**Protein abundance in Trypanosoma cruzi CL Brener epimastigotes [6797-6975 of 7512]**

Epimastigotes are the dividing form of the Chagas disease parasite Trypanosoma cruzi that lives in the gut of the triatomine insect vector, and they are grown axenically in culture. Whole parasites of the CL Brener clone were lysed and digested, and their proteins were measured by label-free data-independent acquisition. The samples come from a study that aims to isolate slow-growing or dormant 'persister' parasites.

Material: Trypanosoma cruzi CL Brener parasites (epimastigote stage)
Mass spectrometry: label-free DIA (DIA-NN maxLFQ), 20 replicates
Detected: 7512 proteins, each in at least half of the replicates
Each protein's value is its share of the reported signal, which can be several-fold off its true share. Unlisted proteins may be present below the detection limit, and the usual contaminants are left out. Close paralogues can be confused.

| rank | symbol | accession | protein | abundance (ppm) |
| --- | --- | --- | --- | --- |
| 6797 | Tc00.1047053510877.80 | Q4DPV1 | Phospholipid-transporting ATPase | 4.1 |
| 6798 | Tc00.1047053509647.120 | Q4DPA6 | Uncharacterized protein | 4.1 |
| 6799 | Tc00.1047053509669.30 | Q4DP20 | ABC transporter, putative | 4.1 |
| 6800 | Tc00.1047053507395.14 | Q4CUX7 | Uncharacterized protein | 4.1 |
| 6801 | Tc00.1047053508387.50 | Q4DQ94 | Hook complex protein, conserved | 4.1 |
| 6802 | Tc00.1047053510407.9 | Q4D7E4 | non-specific serine/threonine protein kinase | 4.1 |
| 6803 | Tc00.1047053506649.10 | Q4DE38 | Uncharacterized protein | 4.1 |
| 6804 | Tc00.1047053507951.280 | Q4DUR5 | ABC transporter, putative | 4.1 |
| 6805 | Tc00.1047053506443.80 | Q4DMF1 | Synaptojanin (N-terminal domain), putative | 4.1 |
| 6806 | Tc00.1047053509599.170 | Q4DP59 | Leucine-rich repeat protein (LRRP) | 4.1 |
| 6807 | Tc00.1047053506885.370 | Q4E4G4 | Protein OS9-like domain-containing protein | 4.1 |
| 6808 | Tc00.1047053507099.80 | Q4DSH1 | ABC transporter, putative | 4.1 |
| 6809 | Tc00.1047053506529.590 | Q4E5M3 | WW domain-containing protein | 4.1 |
| 6810 | Tc00.1047053510089.39 | Q4DR06 | intramembrane prenyl-peptidase Rce1 | 4.1 |
| 6811 | Tc00.1047053508173.219 | Q4DV65 | FHA domain-containing protein | 4.1 |
| 6812 | Tc00.1047053506529.200 | Q4E5R0 | SMP-LTD domain-containing protein | 4.1 |
| 6813 | Tc00.1047053508139.20 | Q4E1F3 | Dispersed gene family protein 1 (DGF-1), putative | 4 |
| 6814 | Tc00.1047053508881.110 | Q4DMH4 | Guanine nucleotide-binding protein-like 1 | 4 |
| 6815 | Tc00.1047053506775.140 | Q4DRH1 | Sec20 C-terminal domain-containing protein | 4 |
| 6816 | Tc00.1047053510349.70 | Q4D3R8 | RRM domain-containing protein | 4 |
| 6817 | Tc00.1047053504035.110 | Q4DI80 | Protein kinase domain-containing protein | 4 |
| 6818 | Tc00.1047053510091.100 | Q4DB89 | Uncharacterized protein | 4 |
| 6819 | Tc00.1047053504035.140 | Q4DI77 | Mismatch repair protein MLH1, putative | 4 |
| 6820 | Tc00.1047053506863.70 | Q4D741 | Uncharacterized protein | 4 |
| 6821 | Tc00.1047053506407.60 | Q4DCV7 | CS domain-containing protein | 4 |
| 6822 | Tc00.1047053511423.40 | Q4DGI7 | TFIIH basal transcription factor subunit | 4 |
| 6823 | Tc00.1047053509437.30 | Q4DV93 | C2 domain-containing protein | 4 |
| 6824 | Tc00.1047053503525.4 | Q4CWS9 | PRA1 family protein | 4 |
| 6825 | Tc00.1047053508737.40 | Q4DTI0 | Uncharacterized protein | 4 |
| 6826 | Tc00.1047053506525.50 | Q4DK28 | Uncharacterized protein | 4 |
| 6827 | Tc00.1047053510575.100 | Q4DLV8 | COPI associated protein | 4 |
| 6828 | Tc00.1047053508919.40 | Q4DL79 | Uncharacterized protein | 4 |
| 6829 | Tc00.1047053511291.70 | Q4DC40 | Uncharacterized protein | 4 |
| 6830 | Tc00.1047053506211.120 | Q4DYK6 | TOG domain-containing protein | 4 |
| 6831 | Tc00.1047053511429.30 | Q4CT74 | Treble clef zinc finger domain-containing protein | 4 |
| 6832 | Tc00.1047053508211.60 | Q4D8G7 | RCC1-like domain-containing protein | 4 |
| 6833 | Tc00.1047053510911.50 | Q4CZF0 | Glycine cleavage system P protein | 4 |
| 6834 | Tc00.1047053511717.200 | Q4DJU0 | TRAF3-interacting protein 1 N-terminal domain-containing protein | 4 |
| 6835 | Tc00.1047053506367.120 | Q4DFW4 | Exocyst complex component Sec6 | 3.9 |
| 6836 | Tc00.1047053511463.10 | Q4CN57 | rRNA adenine N(6)-methyltransferase | 3.9 |
| 6837 | Tc00.1047053510421.50 | Q4DXS5 | Rab3 GTPase-activating protein catalytic subunit | 3.9 |
| 6838 | Tc00.1047053506147.30 | Q4DTA4 | Synaptojanin (N-terminal domain), putative | 3.9 |
| 6839 | Tc00.1047053508645.10 | Q4CZW5 | Helicase-like protein, putative | 3.9 |
| 6840 | Tc00.1047053508475.20 | Q4CQ78 | Uncharacterized protein | 3.9 |
| 6841 | Tc00.1047053507011.250 | Q4DU94 | Uncharacterized protein | 3.9 |
| 6842 | Tc00.1047053511827.110 | Q4DQA9 | Trans-sialidase, putative | 3.9 |
| 6843 | Tc00.1047053503959.50 | Q4D3D3 | Pseudouridine synthase I TruA alpha/beta domain-containing protein | 3.9 |
| 6844 | Tc00.1047053509151.60 | Q4DI57 | Uncharacterized protein | 3.9 |
| 6845 | Tc00.1047053506695.49 | Q4CXC9 | Uncharacterized protein | 3.9 |
| 6846 | Tc00.1047053506297.320 | Q4E0N7 | Methyltransferase | 3.9 |
| 6847 | Tc00.1047053509213.10 | Q4DGY7 | Uncharacterized protein | 3.9 |
| 6848 | Tc00.1047053504057.80 | Q4DSE7 | Present in the outer mitochondrial membrane proteome 28 | 3.9 |
| 6849 | Tc00.1047053511127.200 | Q4E403 | Kinesin, putative | 3.9 |
| 6850 | Tc00.1047053511823.70 | Q4CXZ8 | Farnesyl pyrophosphate synthase, putative | 3.9 |
| 6851 | Tc00.1047053506435.160 | Q4E317 | Uncharacterized protein | 3.9 |
| 6852 | Tc00.1047053506435.100 | Q4E324 | F-box domain-containing protein | 3.9 |
| 6853 | Tc00.1047053506251.50 | Q4DH19 | ATPase, putative | 3.9 |
| 6854 | Tc00.1047053510439.30 | Q4CU98 | Beta-lactamase-related domain-containing protein | 3.9 |
| 6855 | Tc00.1047053508445.30 | Q4D4J4 | non-specific serine/threonine protein kinase | 3.9 |
| 6856 | Tc00.1047053507641.14 | Q4DYS5 | Neurobeachin/beige protein, putative | 3.9 |
| 6857 | Tc00.1047053510889.100 | Q4E2P0 | MINDY4 N-terminal dimerisation domain-containing protein | 3.9 |
| 6858 | Tc00.1047053503579.80 | Q4DDG1 | Uncharacterized protein | 3.9 |
| 6859 | Tc00.1047053412943.9 | Q4CKQ7 | J domain-containing protein | 3.9 |
| 6860 | Tc00.1047053510681.20 | Q4CQ29 | Myosin heavy chain kinase A, putative | 3.9 |
| 6861 | Tc00.1047053509805.170 | Q4DZZ0 | Dynein assembly factor 2, axonemal homolog | 3.9 |
| 6862 | Tc00.1047053511309.40 | Q4D8H8 | Hydrolase-like protein, putative | 3.9 |
| 6863 | Tc00.1047053508065.60 | Q4D7Z7 | 3'-5' exonuclease | 3.9 |
| 6864 | Tc00.1047053507993.380 | Q4E1U4 | Signal recognition particle subunit SRP19 | 3.9 |
| 6865 | Tc00.1047053508355.210 | Q4E3A7 | Uncharacterized protein | 3.9 |
| 6866 | Tc00.1047053509443.30 | Q4CV52 | Cysteine protease | 3.9 |
| 6867 | Tc00.1047053506635.90 | Q4DIQ3 | Ubiquitin-conjugating enzyme E2, putative | 3.9 |
| 6868 | Tc00.1047053506885.380 | Q4E4G3 | protein-serine/threonine phosphatase | 3.9 |
| 6869 | Tc00.1047053503697.30 | Q4DKG2 | Hook complex protein, conserved | 3.9 |
| 6870 | Tc00.1047053508413.60 | Q4D3A8 | Uncharacterized protein | 3.9 |
| 6871 | Tc00.1047053503651.10 | Q4CTF4 | Cytokinesis initiation factor 2 | 3.9 |
| 6872 | Tc00.1047053503735.10 | Q4CZG4 | Uncharacterized protein | 3.9 |
| 6873 | Tc00.1047053511731.20 | Q4D7G5 | Uncharacterized protein | 3.9 |
| 6874 | Tc00.1047053506821.130 | Q4DNN2 | Uncharacterized protein | 3.9 |
| 6875 | Tc00.1047053511283.50 | Q4E2V5 | Uncharacterized protein | 3.9 |
| 6876 | Tc00.1047053508515.60 | Q4DM71 | Zinc finger PHD-type domain-containing protein | 3.9 |
| 6877 | Tc00.1047053510943.150 | Q4DRS8 | Glycerol-3-phosphate acyltransferase, putative | 3.9 |
| 6878 | Tc00.1047053511421.160 | Q4DWP9 | Leucine-rich repeat protein (LRRP) | 3.8 |
| 6879 | Tc00.1047053510171.10 | Q4CLN5 | Trans-sialidase, putative | 3.8 |
| 6880 | Tc00.1047053508781.60 | Q4DB69 | Uncharacterized protein | 3.8 |
| 6881 | Tc00.1047053508489.30 | Q4CUY0 | Uncharacterized protein | 3.8 |
| 6882 | Tc00.1047053510719.220 | Q4DXT6 | Glycosyltransferase subfamily 4-like N-terminal domain-containing protein | 3.8 |
| 6883 | Tc00.1047053508727.60 | Q4CWH5 | RanBD1 domain-containing protein | 3.8 |
| 6884 | Tc00.1047053511151.80 | Q4DC81 | NADH-ubiquinone oxidoreductase 21kDa subunit N-terminal domain-containing protein | 3.8 |
| 6885 | Tc00.1047053506735.30 | Q4DB61 | Uncharacterized protein | 3.8 |
| 6886 | Tc00.1047053467287.10 | Q4CQJ5 | Alpha-tubulin N-acetyltransferase 1 | 3.8 |
| 6887 | Tc00.1047053504041.10 | Q4CRL4 | Uncharacterized protein | 3.8 |
| 6888 | Tc00.1047053508741.290 | Q4E343 | Putative tRNA (cytidine(32)/guanosine(34)-2'-O)-methyltransferase | 3.8 |
| 6889 | Tc00.1047053510943.110 | Q4DRT2 | Leucine-rich repeat protein (LRRP) | 3.8 |
| 6890 | Tc00.1047053508461.40 | Q4E4W1 | Uncharacterized protein | 3.8 |
| 6891 | Tc00.1047053510577.10 | Q4CV18 | Uncharacterized protein | 3.8 |
| 6892 | Tc00.1047053503531.20 | Q4CUB0 | SET domain-containing protein | 3.8 |
| 6893 | Tc00.1047053509571.40 | Q4D0Q6 | RING-type domain-containing protein | 3.8 |
| 6894 | Tc00.1047053507709.140 | Q4DIV0 | Uncharacterized protein | 3.8 |
| 6895 | Tc00.1047053509611.170 | Q4DK89 | EF-hand domain-containing protein | 3.8 |
| 6896 | Tc00.1047053506887.40 | Q4D344 | Uncharacterized protein | 3.8 |
| 6897 | Tc00.1047053508961.40 | Q4D0N9 | Dynein regulatory complex protein 10 | 3.8 |
| 6898 | Tc00.1047053504147.310 | Q4DZL8 | PH domain-containing protein | 3.8 |
| 6899 | Tc00.1047053507193.10 | Q4CQT3 | Dispersed gene family protein 1 (DGF-1), putative | 3.8 |
| 6900 | Tc00.1047053511153.90 | Q4DHB5 | protein-tyrosine-phosphatase | 3.7 |
| 6901 | Tc00.1047053506637.100 | Q4DCZ8 | Tyrosine phosphatase isoform, putative | 3.7 |
| 6902 | Tc00.1047053507737.30 | Q4CTI9 | OsmC-like protein | 3.7 |
| 6903 | Tc00.1047053509895.70 | Q4DCX7 | C2 domain-containing protein | 3.7 |
| 6904 | Tc00.1047053510519.10 | Q4DEB6 | Uncharacterized protein | 3.7 |
| 6905 | Tc00.1047053507467.104 | Q4DI40 | MICOS complex subunit MIC10 | 3.7 |
| 6906 | Tc00.1047053506825.40 | Q4DZF8 | Sodium stibogluconate resistance protein | 3.7 |
| 6907 | Tc00.1047053508355.200 | Q4E3A8 | Vacuolar protein sorting protein 16, putative | 3.7 |
| 6908 | Tc00.1047053424123.30 | Q4CP96 | Uncharacterized protein | 3.7 |
| 6909 | Tc00.1047053511527.50 | Q4D5K1 | Cysteine protease | 3.7 |
| 6910 | Tc00.1047053510575.220 | Q4DLU7 | Cytochrome c oxidase biogenesis protein Cmc1 like | 3.7 |
| 6911 | Tc00.1047053408437.20 | Q4CPU3 | Uncharacterized protein | 3.7 |
| 6912 | Tc00.1047053510943.180 | Q4DRS6 | SAM-dependent methyltransferase TRM5/TYW2-type domain-containing protein | 3.7 |
| 6913 | Tc00.1047053506435.400 | Q4E302 | SET domain-containing protein | 3.7 |
| 6914 | Tc00.1047053506363.140 | Q4DAH5 | Uncharacterized protein | 3.7 |
| 6915 | Tc00.1047053511693.100 | Q4DG51 | Long-chain-fatty-acid-CoA ligase protein, putative | 3.7 |
| 6916 | Tc00.1047053503901.18 | Q4CNR9 | Uncharacterized protein | 3.7 |
| 6917 | Tc00.1047053510943.33 | Q4DRU2 | Fatty acyl CoA synthetase, putative | 3.7 |
| 6918 | Tc00.1047053508337.10 | Q4CPC7 | Uncharacterized protein | 3.7 |
| 6919 | Tc00.1047053504147.130 | Q4DZN2 | Uncharacterized protein | 3.7 |
| 6920 | Tc00.1047053508891.4 | Q4DJP1 | Uncharacterized protein | 3.6 |
| 6921 | Tc00.1047053507257.100 | Q4DJG7 | EF-hand domain-containing protein | 3.6 |
| 6922 | Tc00.1047053507053.200 | Q4DTI5 | Uncharacterized protein | 3.6 |
| 6923 | Tc00.1047053503593.30 | Q4D509 | BRO1 domain-containing protein | 3.6 |
| 6924 | Tc00.1047053504443.20 | Q4CYA9 | Protein SirB1 N-terminal domain-containing protein | 3.6 |
| 6925 | Tc00.1047053503999.60 | Q4DGD6 | Serine/threonine-protein phosphatase | 3.6 |
| 6926 | Tc00.1047053507949.150 | Q4DS05 | Uncharacterized protein | 3.6 |
| 6927 | Tc00.1047053511727.150 | Q4DY43 | TFIIH basal transcription factor subunit | 3.6 |
| 6928 | Tc00.1047053504159.80 | Q4D762 | Histone deacetylase, putative | 3.6 |
| 6929 | Tc00.1047053507803.40 | Q4D6G1 | Uncharacterized protein | 3.6 |
| 6930 | Tc00.1047053503559.90 | Q4DCC0 | Uncharacterized protein | 3.6 |
| 6931 | Tc00.1047053509247.20 | Q4D6H4 | Ras-related protein Rab-21 | 3.6 |
| 6932 | Tc00.1047053506177.150 | Q4DHS8 | Uncharacterized protein | 3.6 |
| 6933 | Tc00.1047053510821.10 | Q4CZG9 | EIPR1-like beta-propeller domain-containing protein | 3.6 |
| 6934 | Tc00.1047053508973.30 | Q4DBF8 | Nudix hydrolase domain-containing protein | 3.6 |
| 6935 | Tc00.1047053509065.170 | Q4DHD9 | MINDY deubiquitinase domain-containing protein | 3.6 |
| 6936 | Tc00.1047053511627.140 | Q4D829 | Uncharacterized protein | 3.6 |
| 6937 | Tc00.1047053508645.20 | Q4CZW4 | Uncharacterized protein | 3.6 |
| 6938 | Tc00.1047053509733.50 | Q4DWC9 | Uncharacterized protein | 3.6 |
| 6939 | Tc00.1047053509901.120 | Q4DDT3 | EF-hand domain-containing protein | 3.6 |
| 6940 | Tc00.1047053510613.20 | Q4CW28 | Kinesin, putative | 3.6 |
| 6941 | Tc00.1047053507027.80 | Q4CZX6 | Uncharacterized protein | 3.6 |
| 6942 | Tc00.1047053506941.9 | Q4DXJ4 | Endosomal trafficking protein RME-8, putative | 3.6 |
| 6943 | Tc00.1047053511743.10 | Q4CTP3 | ADF-H domain-containing protein | 3.6 |
| 6944 | Tc00.1047053511903.160 | Q4DU79 | phosphatidylinositol 3-kinase | 3.6 |
| 6945 | Tc00.1047053510513.60 | Q4D218 | 5-formyltetrahydrofolate cyclo-ligase | 3.6 |
| 6946 | Tc00.1047053510091.130 | Q4DB87 | RecQ-mediated genome instability protein 1 | 3.6 |
| 6947 | Tc00.1047053503833.30 | Q4CUH4 | SH3 domain-containing protein | 3.6 |
| 6948 | Tc00.1047053507809.100 | Q4DSS1 | WW domain-containing protein | 3.6 |
| 6949 | Tc00.1047053510889.300 | Q4E2M1 | Uncharacterized protein | 3.6 |
| 6950 | Tc00.1047053508823.20 | Q4D6I7 | DUF423 domain-containing protein | 3.6 |
| 6951 | Tc00.1047053511621.250 | Q4DT41 | Uncharacterized protein | 3.6 |
| 6952 | Tc00.1047053506559.148 | Q4E5B5 | Uncharacterized protein | 3.5 |
| 6953 | Tc00.1047053508347.150 | Q4DSW9 | KATNIP domain-containing protein | 3.5 |
| 6954 | Tc00.1047053506247.60 | Q4E150 | Leucine-rich repeat protein (LRRP) | 3.5 |
| 6955 | Tc00.1047053506701.29 | Q4CQX1 | Folliculin/SMCR8 longin domain-containing protein | 3.5 |
| 6956 | Tc00.1047053509567.50 | Q4CZU1 | Nucleolar protein 16 | 3.5 |
| 6957 | Tc00.1047053510349.40 | Q4D3S2 | Uncharacterized protein | 3.5 |
| 6958 | Tc00.1047053506135.30 | Q4DAZ4 | Leucine-rich repeat protein (LRRP) | 3.5 |
| 6959 | Tc00.1047053510101.110 | Q4E3P7 | Starter acyltransferase (SAT) domain-containing protein | 3.5 |
| 6960 | Tc00.1047053507723.120 | Q4DQJ4 | RRM domain-containing protein | 3.5 |
| 6961 | Tc00.1047053506559.10 | Q4E5C6 | Uncharacterized protein | 3.5 |
| 6962 | Tc00.1047053509979.140 | Q4E2D5 | Uncharacterized protein | 3.5 |
| 6963 | Tc00.1047053503823.130 | Q4DLG6 | Uncharacterized protein | 3.5 |
| 6964 | Tc00.1047053503999.80 | Q4DGD4 | Uncharacterized protein | 3.5 |
| 6965 | Tc00.1047053506945.100 | Q4DX89 | Tetratricopeptide repeat domain 5 | 3.5 |
| 6966 | Tc00.1047053508889.10 | Q4CRN4 | PhoD-like phosphatase metallophosphatase domain-containing protein | 3.5 |
| 6967 | Tc00.1047053503759.59 | Q4CUS8 | Ribonuclease PIN domain-containing protein | 3.5 |
| 6968 | Tc00.1047053511545.180 | Q4DMR3 | Uncharacterized protein | 3.5 |
| 6969 | Tc00.1047053508525.40 | Q4D548 | PIN domain-containing protein | 3.5 |
| 6970 | Tc00.1047053508515.50 | Q4DM72 | Glycogenin glucosyltransferase, putative | 3.5 |
| 6971 | Tc00.1047053507867.90 | Q4DCD3 | Uncharacterized protein | 3.4 |
| 6972 | Tc00.1047053503493.30 | Q4CTI2 | Uncharacterized protein | 3.4 |
| 6973 | Tc00.1047053508707.270 | Q4E250 | Uncharacterized protein | 3.4 |
| 6974 | Tc00.1047053510687.50 | Q4D9Y3 | DNA polymerase delta subunit 3 | 3.4 |
| 6975 | Tc00.1047053511277.486 | Q4E5E5 | Uncharacterized protein | 3.4 |